Title: Rattus norvegicus Gps1 (COP9 signalosome complex subunit 1) [P97834]

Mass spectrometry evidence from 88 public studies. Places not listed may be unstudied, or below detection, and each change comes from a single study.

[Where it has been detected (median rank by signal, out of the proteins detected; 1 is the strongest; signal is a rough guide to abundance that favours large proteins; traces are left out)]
* spermatids [rank 290 of 4200 (1 study)]
* spermatocytes [rank 320 of 4300 (1 study)]
* primitive heart tube [rank 1000 of 7100 (1 study)]
* Sertoli cells [rank 800 of 4400 (1 study)]
* lateral septum [rank 770 of 3800 (1 study)]
* heart primordium [rank 1100 of 7200 (1 study)]
* spinal cord [rank 960 of 5500 (4 studies, 840 to 1700)]
* PC12 cells [rank 780 of 3600 (3 studies, 590 to 1300)]
* medial amygdala [rank 950 of 4500 (1 study)]
* RCS cells [rank 820 of 3400 (1 study)]
* INS-1E cells [rank 1100 of 6300 (2 studies, 1100 to 1200)]
* trigeminal ganglion [rank 1000 of 4800 (1 study)]
* testis [rank 860 of 3000 (4 studies, 600 to 1100)]
* ovary [rank 780 of 2400 (1 study)]
* hippocampus [rank 1100 of 4400 (9 studies, middle half 900 to 1200)]
* right atrium [rank 1300 of 5700 (1 study)]
* cultured neuronal cells [rank 1300 of 6300 (1 study)]
* left atrium [rank 1300 of 5600 (1 study)]
* neurointermediate lobe of pituitary [rank 1500 of 7400 (2 studies, 1400 to 1500)]
* frontal cortex [rank 1300 of 5800 (2 studies, 1100 to 1500)]
* right ventricle [rank 1300 of 5300 (1 study)]
* lung [rank 1300 of 5100 (3 studies, 1100 to 1800)]
* liver microtissues [rank 540 of 880 (1 study)]
* cortical neurons [rank 1100 of 3300 (2 studies, 720 to 1400)]
* C6 cells [rank 690 of 1300 (1 study)]
* cardiomyocyte-neuron co-culture [rank 940 of 2500 (1 study)]
* medial prefrontal cortex [rank 1300 of 4500 (1 study)]
* prostate [rank 1200 of 3900 (1 study)]
* glomerulus [rank 1500 of 6200 (1 study)]
* NR8383 cells [rank 1500 of 6000 (1 study)]
* left ventricle [rank 1500 of 5400 (1 study)]
* heart [rank 1300 of 4200 (9 studies, middle half 1200 to 1700)]
* kidney tubules [rank 1600 of 5900 (1 study)]
* INS-1 832/13 cells [rank 1200 of 3200 (1 study)]
* brain [rank 1200 of 3200 (9 studies, middle half 930 to 1300)]
* neocortex [rank 1200 of 3300 (1 study)]
* skeletal muscle [rank 1100 of 2600 (2 studies, 770 to 1400)]
* cerebellar white matter [rank 1500 of 4900 (1 study)]
* R28 cells [rank 1400 of 4200 (1 study)]
* astrocytes [rank 1300 of 3700 (1 study)]
* oligodendrocyte precursor cells [rank 1300 of 3400 (1 study)]
* nucleus accumbens [rank 1700 of 5900 (2 studies, 1000 to 2400)]
* thymus [rank 1400 of 3800 (1 study)]
* cerebral cortex [rank 1400 of 3900 (1 study)]
* INS-1 cells [rank 1600 of 5000 (1 study)]
* muscle [rank 900 of 1400 (1 study)]
* heart ventricle [rank 1100 of 2100 (1 study)]
* spleen [rank 1300 of 2600 (1 study)]
* kidney [rank 1600 of 4000 (6 studies, 1200 to 1700)]
* liver [rank 1500 of 3400 (11 studies, middle half 1400 to 1800)]
* heart left ventricle [rank 1500 of 3300 (4 studies, 950 to 2100)]
* cardiomyocytes [rank 1700 of 4000 (3 studies, 1200 to 2100)]
* cerebellum molecular layer [rank 2100 of 5100 (1 study)]
* cardiac fibroblasts [rank 1600 of 2800 (1 study)]
* primary hepatocytes [rank 1500 of 2200 (1 study)]
* submandibular gland [rank 2300 of 4700 (1 study)]
* bone marrow mesenchymal stromal cells [rank 2900 of 7300 (1 study)]

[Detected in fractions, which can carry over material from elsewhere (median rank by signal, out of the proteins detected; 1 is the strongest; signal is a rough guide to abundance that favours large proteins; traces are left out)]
* INS-1E cells, cytoplasm [rank 700 of 6800 (1 study)]
* L6 myoblasts, membranes [rank 1600 of 6200 (1 study)]
* frontal cortex, synaptosomes [rank 1800 of 6700 (1 study)]

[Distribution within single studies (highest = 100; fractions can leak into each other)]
* testis 100, brain 72, skeletal muscle 57, lung 33, down to liver 21
* testis 100, skeletal muscle 52, kidney 51, lung 40
* fractions of INS-1E cells: cytoplasm 100, whole 42, membranes 10, nucleus 3

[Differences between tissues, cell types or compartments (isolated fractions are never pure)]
* Rattus norvegicus; brain vs liver: 1.6x higher (n=3)
* femoral bone tissue of rats; defect callus with scaffold vs contralateral bone, diabetic rats, 21 days: 1.4x lower (n=4)
* Rattus norvegicus INS-1E cells; cytoplasm vs total lysate: 1.8x higher (n=3)
* Rattus norvegicus INS-1E cells; membrane fraction vs total lysate: 5.1x lower (n=3)
* Rattus norvegicus INS-1E cells; nucleus vs total lysate: 13x lower (n=3)
* Rattus norvegicus; liver vs brain: 3.6x lower (n=8, technical repeats)
* Rattus norvegicus; skeletal muscle vs liver, both fresh frozen: 2.1x higher (n=4)
* Rattus norvegicus; skeletal muscle vs heart: 2.5x higher (n=8, technical repeats)
* Rattus norvegicus; testis vs liver, both fresh frozen: 3.2x higher (n=4)
* Rattus norvegicus; testis vs kidney: 2x higher (n=4)

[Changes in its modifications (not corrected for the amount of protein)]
* S454 phosphorylation (P97834): differentiated rat L6 myotubes; hyperosmotic stress vs untreated: 1.7x higher (n=3)
* S463 phosphorylation (P97834): differentiated rat L6 myotubes; DNP vs untreated: 18x higher (n=4)
* S463 phosphorylation (P97834): differentiated rat L6 myotubes; aripiprazole vs untreated: 9.9x higher (n=4)
* S463 phosphorylation (P97834): differentiated rat L6 myotubes; hyperosmotic stress vs untreated: 3.5x higher (n=3)
* T459 phosphorylation (P97834): differentiated rat L6 myotubes; DNP vs untreated: 9.6x higher (n=4)
* T459 phosphorylation (P97834): differentiated rat L6 myotubes; aripiprazole vs untreated: 7.2x higher (n=4)
* T459 phosphorylation (P97834): differentiated rat L6 myotubes; AICAR and A-769662 vs untreated: 4.7x higher (n=3)
* T459 phosphorylation (P97834): differentiated rat L6 myotubes; hyperosmotic stress vs untreated: 3.2x higher (n=3)